**Rprd1b (Regulation of nuclear pre-mRNA domain-containing protein) in Rattus norvegicus**

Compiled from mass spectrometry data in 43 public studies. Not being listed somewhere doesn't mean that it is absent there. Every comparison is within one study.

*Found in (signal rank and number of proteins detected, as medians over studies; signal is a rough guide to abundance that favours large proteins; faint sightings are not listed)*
R28 cells [#760 of 4200 (1 study)]
INS-1E cells [#1100 of 6300 (2 studies, 1000 to 1200)]
INS-1 cells [#1000 of 5000 (1 study)]
astrocytes [#1000 of 3700 (1 study)]
thymus [#1200 of 3800 (1 study)]
cerebellum molecular layer [#1400 of 5100 (1 study)]
RCS cells [#1200 of 3400 (1 study)]
primitive heart tube [#1800 of 7100 (1 study)]
spermatocytes [#1500 of 4300 (1 study)]
spermatids [#1500 of 4200 (1 study)]
heart primordium [#2000 of 7200 (1 study)]
lung [#2100 of 7600 (2 studies, 1800 to 2500)]
glomerulus [#2000 of 6200 (1 study)]
ovary [#1300 of 2400 (1 study)]
cultured neuronal cells [#2300 of 6300 (1 study)]
oligodendrocyte precursor cells [#1700 of 3400 (1 study)]
spinal cord [#2500 of 7100 (1 study)]
cardiomyocytes [#2000 of 4000 (1 study)]
PC12 cells [#1900 of 3700 (2 studies, 1400 to 2400)]
submandibular gland [#2200 of 4700 (1 study)]
NR8383 cells [#2500 of 6000 (1 study)]
cerebellar white matter [#2200 of 4900 (1 study)]
neurointermediate lobe of pituitary [#2700 of 7400 (2 studies, 2500 to 3000)]
prostate [#2000 of 3900 (1 study)]
Sertoli cells [#2200 of 4400 (1 study)]
liver [#2200 of 3700 (7 studies, 1300 to 3200)]
atrial cardiomyocytes [#2400 of 4400 (1 study)]
left atrium [#2700 of 5600 (1 study)]
right atrium [#2800 of 5700 (1 study)]
testis [#2500 of 4400 (2 studies, 2100 to 2800)]
kidney [#3300 of 7300 (3 studies, 3100 to 3400)]
kidney tubules [#3200 of 5900 (1 study)]
left ventricle [#3000 of 5400 (1 study)]
brain [#3200 of 6100 (2 studies, 2700 to 3800)]
bone marrow mesenchymal stromal cells [#3600 of 7300 (1 study)]
cortical neurons [#2900 of 4700 (1 study)]
right ventricle [#3100 of 5300 (1 study)]
heart [#3000 of 4400 (3 studies, 2900 to 3400)]

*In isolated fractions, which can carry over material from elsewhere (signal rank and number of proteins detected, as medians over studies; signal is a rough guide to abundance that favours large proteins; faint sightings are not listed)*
INS-1E cells, nucleus [#540 of 9300 (1 study)]
INS-1E cells, cytoplasm [#1100 of 6800 (1 study)]
INS-1E cells, membranes [#1600 of 9300 (1 study)]
liver, microsomes [#1400 of 5400 (1 study)]

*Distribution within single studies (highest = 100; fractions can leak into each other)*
fractions of INS-1E cells: nucleus 100, cytoplasm 37, whole 24, membranes 16

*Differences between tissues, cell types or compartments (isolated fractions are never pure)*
Rattus norvegicus INS-1E cells | membrane fraction vs total lysate | 1.9x lower (n=3)
Rattus norvegicus INS-1E cells | nucleus vs total lysate | 3.9x higher (n=3)
Rattus norvegicus | tubules vs glomeruli, after ex vivo perifusion | 3.4x lower (n=3)